Polr2h DNA-directed RNA polymerases I, II, and III subunit RPABC3, Rattus norvegicus

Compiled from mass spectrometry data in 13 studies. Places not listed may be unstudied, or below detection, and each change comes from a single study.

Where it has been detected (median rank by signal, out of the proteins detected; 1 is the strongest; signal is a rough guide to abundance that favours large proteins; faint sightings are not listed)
- cerebral cortex — #2000 of 3900 (1 study)
- bone marrow mesenchymal stromal cells — #2700 of 7300 (1 study)
- cultured neuronal cells — #2700 of 6300 (1 study)
- hippocampus — #3200 of 8000 (3 studies, 3100 to 4200)
- atrial cardiomyocytes — #2300 of 4400 (1 study)
- testis — #2800 of 5600 (1 study)
- PC12 cells — #2500 of 3900 (1 study)
- INS-1E cells — #4500 of 10000 (1 study)
- glomerulus — #3700 of 6200 (1 study)
- kidney tubules — #3600 of 5900 (1 study)
- kidney — #3500 of 5100 (1 study)
- NR8383 cells — #3800 of 6000 (1 study)
- neurointermediate lobe of pituitary — #5300 of 7800 (1 study)

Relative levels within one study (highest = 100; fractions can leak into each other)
- fractions of INS-1E cells: nucleus 100, membranes 78, whole 53, cytoplasm 48

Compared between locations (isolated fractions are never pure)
- nucleus vs total lysate [Rattus norvegicus INS-1E cells]: 1.7-fold higher (n=3)
- testis vs kidney [Rattus norvegicus]: 1.6-fold higher (n=4)